== Cadherin-23 (CDH23) in Homo sapiens ==

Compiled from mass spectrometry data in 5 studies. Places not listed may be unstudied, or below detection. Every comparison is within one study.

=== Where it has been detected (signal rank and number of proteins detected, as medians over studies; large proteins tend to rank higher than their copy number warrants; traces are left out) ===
MO3.13 cells; #770 of 2000 (1 study)
iPSC-derived cardiomyocytes; #3500 of 6000 (1 study)

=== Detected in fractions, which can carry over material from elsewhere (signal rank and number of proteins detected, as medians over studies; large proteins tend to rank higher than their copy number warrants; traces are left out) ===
ASC52telo cells, extracellular vesicles; #310 of 3700 (1 study)
iPSC-derived motor neurons, synaptosomes; #980 of 3300 (1 study)

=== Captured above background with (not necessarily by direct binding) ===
nanoparticle set B enrichment vs no nanoparticles [human cerebrospinal fluid peptides in the flow-through of mixed-mode anion exchange glycopeptide enrichment]: 14-fold (n=2)